Title: Mus musculus Krt86, Keratin, type II cuticular Hb6

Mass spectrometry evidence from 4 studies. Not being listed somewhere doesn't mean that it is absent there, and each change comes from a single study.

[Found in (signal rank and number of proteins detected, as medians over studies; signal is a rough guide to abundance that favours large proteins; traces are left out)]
  forepaw: no. 120 of 3500 (1 study)
  skin: no. 320 of 2600 (3 studies, 6 to 1100)
  back skin: no. 2200 of 3600 (1 study)